hba Hemoglobin subunit alpha, Salmo salar

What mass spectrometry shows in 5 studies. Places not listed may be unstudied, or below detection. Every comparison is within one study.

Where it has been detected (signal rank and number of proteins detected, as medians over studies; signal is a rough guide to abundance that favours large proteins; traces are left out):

- telencephalon [#46 of 9700 (1 study)]
- medulla oblongata [#59 of 9100 (1 study)]
- blood serum [#120 of 440 (1 study)]
- blood plasma [#150 of 370 (1 study)]
- coelomic fluid [#300 of 680 (1 study)]
- skin mucus [#440 of 860 (1 study)]